**U1 small nuclear ribonucleoprotein 70 kDa (Snrnp70), Mus musculus (entries 1 to 217 of 435)**

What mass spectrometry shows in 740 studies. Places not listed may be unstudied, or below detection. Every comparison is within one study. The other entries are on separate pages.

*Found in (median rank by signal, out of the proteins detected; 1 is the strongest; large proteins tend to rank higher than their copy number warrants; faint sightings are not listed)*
  NSC-34 cells  rank 160 of 6300 (1 study)
  induced regulatory T cells  rank 140 of 3800 (1 study)
  inhibitory forebrain neurons  rank 160 of 3800 (1 study)
  bone marrow inflammatory monocytes  rank 290 of 6700 (1 study)
  MEF cells  rank 280 of 5100 (1 study)
  N9 microglia  rank 320 of 6300 (1 study)
  posterior presomitic mesoderm  rank 360 of 7400 (1 study)
  mast cells  rank 360 of 6600 (1 study)
  cortical astrocytes  rank 360 of 6500 (1 study)
  naive CD8+ T cells  rank 300 of 4700 (2 studies, 210 to 400)
  small intestine  rank 350 of 6000 (2 studies, 240 to 450)
  kidney medullary cells  rank 310 of 4200 (1 study)
  small cell lung cancer cells  rank 360 of 5700 (1 study)
  muscle stem cells  rank 370 of 5900 (2 studies, 300 to 440)
  anterior presomitic mesoderm  rank 430 of 7500 (1 study)
  CD8+ T cells  rank 400 of 6500 (15 studies, middle half 380 to 690)
  somites  rank 440 of 7500 (1 study)
  large intestine  rank 430 of 7300 (1 study)
  blood basophils  rank 310 of 3700 (1 study)
  leukemia stem cells  rank 400 of 6100 (2 studies, 300 to 500)
  spermatocytes  rank 430 of 7000 (1 study)
  E0771 cells  rank 400 of 6000 (1 study)
  Neuro-2a cells  rank 380 of 5200 (4 studies, 260 to 830)
  round spermatids  rank 420 of 6100 (2 studies, 390 to 450)
  embryo head  rank 460 of 7400 (1 study)
  KP-1 cells  rank 340 of 3600 (1 study)
  colon epithelium (Mus musculus with Citrobacter rodentium)  rank 450 of 6300 (1 study)
  Hoxb8-FL cells  rank 300 of 2600 (1 study)
  embryonic cerebral cortex  rank 470 of 6200 (2 studies, 180 to 760)
  spleen B cells  rank 460 of 5900 (2 studies, 440 to 480)
  MH22a cells  rank 480 of 6300 (1 study)
  γδT17 cells  rank 480 of 6100 (1 study)
  blood progenitor cells  rank 560 of 8300 (1 study)
  pre-B cells  rank 350 of 3000 (2 studies, 280 to 420)
  forebrain excitatory neurons  rank 440 of 4700 (1 study)
  naive CD4+ T cells  rank 380 of 3500 (4 studies, 170 to 630)
  B16-F10 cells  rank 550 of 7400 (1 study)
  LM3 cells  rank 490 of 5800 (1 study)
  cardiac outflow tract  rank 510 of 6200 (1 study)
  gastruloids  rank 470 of 5000 (1 study)
  pancreatic cancer cells  rank 560 of 7100 (1 study)
  fibroblasts  rank 540 of 6400 (2 studies, 500 to 570)
  marginal zone B cells  rank 480 of 4900 (1 study)
  splenic marginal zone B cells  rank 480 of 4900 (1 study)
  femur  rank 550 of 6200 (1 study)
  BV-2 cells  rank 540 of 6000 (5 studies, 290 to 980)
  bone marrow neutrophils  rank 430 of 3700 (4 studies, 360 to 750)
  ML-1 cells  rank 590 of 7000 (1 study)
  neocortex  rank 500 of 5100 (1 study)
  primary myoblasts  rank 510 of 5000 (2 studies, 320 to 690)
  spleen  rank 570 of 6300 (12 studies, middle half 370 to 670)
  lineage-negative bone marrow cells  rank 460 of 4000 (1 study)
  neural retina  rank 570 of 6200 (2 studies, 520 to 620)
  CD4+ T cells  rank 560 of 6100 (9 studies, middle half 370 to 650)
  intestine  rank 570 of 6000 (4 studies, 510 to 1100)
  lung adenocarcinoma cells  rank 550 of 5500 (1 study)
  thymus  rank 660 of 7900 (2 studies, 480 to 830)
  natural killer cells  rank 500 of 4600 (2 studies, 400 to 600)
  B cells  rank 580 of 6000 (3 studies, 430 to 890)
  pelvis  rank 580 of 6100 (1 study)
  hematopoietic progenitor cells  rank 620 of 6600 (1 study)
  midbrain  rank 550 of 5100 (1 study)
  activated splenocytes  rank 550 of 5000 (1 study)
  neural progenitor cells  rank 380 of 2400 (3 studies, 190 to 430)
  activated CD4+ T cells  rank 530 of 4600 (2 studies, 500 to 570)
  cytotoxic T cells  rank 640 of 6600 (5 studies, 520 to 680)
  stomach  rank 700 of 7700 (3 studies, 680 to 1500)
  spinal cord neural stem cells  rank 590 of 5400 (1 study)
  nucleus pulposus  rank 520 of 4300 (1 study)
  embryonic stem cells  rank 570 of 4900 (26 studies, middle half 380 to 790)
  spinal cord macrophages  rank 750 of 8400 (1 study)
  MutuDC cells  rank 660 of 6400 (1 study)
  T cells  rank 590 of 5100 (4 studies, 330 to 680)
  mammary tumor cells  rank 430 of 2800 (2 studies, 300 to 560)
  bone marrow monocytes  rank 530 of 4100 (1 study)
  Y1 cells  rank 490 of 3400 (1 study)
  Th17 cells  rank 570 of 4600 (2 studies, 560 to 570)
  KPK cells  rank 510 of 3700 (1 study)
  BMA3.1A7 cells  rank 630 of 5500 (1 study)
  microglia  rank 630 of 5600 (10 studies, middle half 360 to 1000)
  Renca cells  rank 260 of 920 (1 study)
  ileum  rank 530 of 3800 (2 studies, 450 to 600)
  distal colon  rank 660 of 6000 (1 study)
  hepatoma cells  rank 790 of 8600 (1 study)
  mIMCD-3 cells  rank 610 of 5100 (2 studies, 560 to 670)
  skin fibroblasts  rank 630 of 5400 (1 study)
  splenic red pulp macrophages  rank 690 of 6400 (1 study)
  proximal colon  rank 670 of 5900 (1 study)
  forearm bone  rank 700 of 6400 (1 study)
  cortical GFP-negative cells  rank 550 of 3900 (2 studies, 490 to 600)
  neuroblastoma tumor  rank 800 of 8200 (2 studies, 530 to 1100)
  activated B cells  rank 780 of 7800 (2 studies, 490 to 1100)
  intestinal crypts  rank 540 of 3800 (2 studies, 310 to 770)
  lung tumor-derived cells  rank 380 of 1800 (1 study)
  cortical cultures  rank 460 of 2700 (2 studies, 150 to 770)
  intestinal organoids  rank 610 of 4600 (3 studies, 570 to 630)
  preMegE bone marrow progenitors  rank 590 of 4200 (1 study)
  bone marrow pro/pre-B cells  rank 590 of 4200 (1 study)
  paw skin  rank 760 of 6900 (2 studies, 750 to 770)
  IMG microglial cells  rank 800 of 7700 (2 studies, 670 to 930)
  ovary  rank 760 of 6900 (2 studies, 220 to 1300)
  glomerular endothelial cells  rank 580 of 4000 (1 study)
  spermatogonia  rank 720 of 5900 (2 studies, 550 to 890)
  RAW264.7 cells  rank 650 of 4900 (5 studies, 250 to 760)
  T-cell blasts  rank 600 of 4100 (1 study)
  AML cells  rank 700 of 5600 (1 study)
  preCFU-E bone marrow progenitors  rank 630 of 4400 (1 study)
  kidney abscess (Mus musculus with Staphylococcus aureus)  rank 440 of 2100 (1 study)
  pluripotent stem cells  rank 800 of 7000 (1 study)
  intestinal epithelial cells  rank 810 of 7300 (1 study)
  cancer-associated fibroblasts  rank 710 of 5500 (1 study)
  cortical cultures (Mus musculus with Human alphaherpesvirus 1)  rank 610 of 4100 (1 study)
  spinal cord stem cell cultures  rank 690 of 4900 (1 study)
  CLU177 cells  rank 640 of 4100 (1 study)
  cortical thymic epithelial cells  rank 540 of 2900 (1 study)
  C2C12 cells  rank 780 of 6100 (2 studies, 600 to 950)
  gonadal adipose tissue  rank 800 of 6400 (1 study)
  peritoneal exudate cells  rank 690 of 4700 (1 study)
  J774A.1 cells  rank 770 of 5900 (1 study)
  Ba/F3 cells  rank 710 of 4900 (3 studies, 630 to 740)
  alveolar type 2 cells  rank 620 of 3700 (1 study)
  CGR8 cells  rank 790 of 6000 (1 study)
  embryonic fibroblasts  rank 720 of 4800 (26 studies, middle half 550 to 960)
  liver sinusoidal endothelial cells  rank 830 of 6500 (1 study)
  blastocyst  rank 690 of 4400 (3 studies, 670 to 880)
  head  rank 790 of 5800 (1 study)
  neural stem cells  rank 620 of 3600 (4 studies, 230 to 680)
  EpH4 cells  rank 440 of 1800 (1 study)
  retina  rank 640 of 3800 (14 studies, middle half 490 to 750)
  dentate gyrus granule cell layer  rank 650 of 3700 (1 study)
  immortalized bone marrow-derived macrophages  rank 710 of 4400 (5 studies, 280 to 800)
  RAW264.7 cells (Mus musculus with Streptococcus suis)  rank 570 of 2800 (1 study)
  mesangial cells  rank 640 of 3500 (1 study)
  Th2 cells  rank 910 of 7200 (2 studies, 270 to 1600)
  pancreatic cancer organoids  rank 780 of 5100 (1 study)
  abscess interface (Mus musculus with Staphylococcus aureus)  rank 510 of 2200 (1 study)
  dorsal root ganglion macrophages  rank 470 of 1900 (1 study)
  cortical neurons  rank 800 of 5200 (8 studies, middle half 620 to 890)
  colon epithelial cells  rank 760 of 4700 (5 studies, 740 to 990)
  dorsal root ganglion  rank 990 of 7900 (3 studies, 790 to 1000)
  muscle satellite cells  rank 590 of 2700 (1 study)
  Hepa 1-6 cells  rank 900 of 6100 (2 studies, 720 to 1100)
  peritoneal macrophages  rank 940 of 6800 (1 study)
  forebrain  rank 1000 of 7600 (1 study)
  hematopoietic stem cells  rank 460 of 1500 (3 studies, 320 to 1500)
  small intestine epithelium  rank 760 of 4200 (2 studies, 730 to 800)
  LSK hematopoietic stem and progenitor cells  rank 460 of 1500 (1 study)
  osteoclasts  rank 690 of 3400 (1 study)
  testis  rank 910 of 5900 (7 studies, 320 to 1800)
  diaphragm  rank 930 of 6100 (1 study)
  bEnd.3 cells  rank 880 of 5300 (2 studies, 820 to 950)
  macrophages  rank 900 of 5500 (2 studies, 580 to 1200)
  primary hepatocytes  rank 860 of 4900 (2 studies, 400 to 1300)
  cultured microglia  rank 1000 of 7000 (1 study)
  NIH-3T3 cells  rank 840 of 4600 (8 studies, middle half 600 to 930)
  lymph node T cells  rank 1000 of 7000 (1 study)
  cochlea  rank 480 of 1500 (1 study)
  Pfa1 embryonic fibroblasts  rank 550 of 1900 (1 study)
  pancreatic islets  rank 970 of 5900 (5 studies, 700 to 1300)
  glomeruli  rank 1300 of 9700 (1 study)
  peritoneal mast cells  rank 880 of 4700 (1 study)
  lung  rank 970 of 5700 (19 studies, middle half 830 to 1300)
  hippocampal neurons  rank 1100 of 7300 (2 studies)
  tail tendon  rank 640 of 2300 (1 study)
  liver-recruited macrophages  rank 900 of 4600 (1 study)
  cortical neurons (Mus musculus with West Nile virus)  rank 920 of 4800 (1 study)
  preosteoclasts  rank 990 of 5600 (1 study)
  hepatocellular carcinoma tumor  rank 440 of 1100 (1 study)
  primary neurons  rank 1300 of 9200 (1 study)
  splenic CD4+ T cells  rank 550 of 1700 (1 study)
  Paneth cells (Mus musculus with Salmonella enterica)  rank 920 of 4600 (1 study)
  bone marrow  rank 910 of 4400 (4 studies, 350 to 1100)
  Hoxb8 progenitor cells  rank 940 of 4800 (1 study)
  jejunum  rank 1000 of 5400 (3 studies, 490 to 1800)
  Paneth cells  rank 940 of 4600 (1 study)
  visceral adipose tissue  rank 1100 of 6300 (2 studies, 600 to 1600)
  reprogrammed hepatocytes  rank 860 of 3800 (1 study)
  NCU10K cells  rank 830 of 3600 (1 study)
  gonadal white adipocytes  rank 1200 of 7600 (1 study)
  hepatocytes  rank 880 of 3900 (5 studies, 160 to 2000)
  AML12 cells  rank 900 of 4100 (3 studies, 550 to 960)
  pancreatic epithelial cells  rank 1000 of 5400 (1 study)
  iKras PDAC cells  rank 1000 of 5100 (1 study)
  tenocytes  rank 1100 of 6200 (1 study)
  immortalized macrophages  rank 850 of 3400 (2 studies, 820 to 880)
  Pfa1 cells  rank 930 of 4100 (1 study)
  kidney cortex  rank 620 of 1800 (1 study)
  fetal liver HSPCs  rank 900 of 3800 (1 study)
  sublingual gland  rank 920 of 3900 (1 study)
  lung tumor  rank 1000 of 5000 (2 studies, 440 to 1700)
  lung fibroblasts  rank 1200 of 7100 (1 study)
  granulosa cells  rank 840 of 3200 (1 study)
  colon crypt stem cells  rank 600 of 1600 (1 study)
  astrocytes  rank 1200 of 6800 (2 studies, 450 to 2000)
  activated T cells  rank 720 of 2300 (1 study)
  rod photoreceptors  rank 500 of 1100 (1 study)
  colon enterocytes  rank 590 of 1500 (1 study)
  Hoxb8-derived macrophages  rank 1100 of 5100 (2 studies, 730 to 1500)
  RIL-175 cells  rank 670 of 1900 (1 study)
  lens  rank 850 of 3100 (2 studies, 820 to 890)
  cecum  rank 1000 of 4200 (1 study)
  brain endothelial cells  rank 940 of 3700 (6 studies, 580 to 1300)
  MIN6 cells  rank 1200 of 5600 (2 studies, 1100 to 1200)
  bone marrow-derived macrophages  rank 1000 of 4300 (12 studies, middle half 960 to 1200)
  lung neutrophils  rank 990 of 4000 (2 studies, 950 to 1000)
  colon absorptive progenitor cells  rank 640 of 1600 (1 study)
  hippocampal CA pyramidal cell layer  rank 990 of 3800 (1 study)
  epididymal white adipose tissue  rank 1200 of 5500 (4 studies, 660 to 2600)
  glomerulus  rank 1100 of 4200 (5 studies, 930 to 1200)
  bone marrow-derived dendritic cells (Mus musculus with Murine coronavirus)  rank 820 of 2600 (1 study)
  cone photoreceptors  rank 550 of 1100 (1 study)
  MPC3 cells  rank 840 of 2500 (1 study)
  heart endothelial cells  rank 480 of 820 (1 study)
  bone marrow stromal cells  rank 480 of 800 (1 study)
  bone marrow-derived dendritic cells  rank 930 of 2900 (2 studies, 920 to 940)
  thalamus  rank 1600 of 8800 (1 study)
  subcutaneous adipose tissue  rank 1400 of 6200 (2 studies, 1100 to 1700)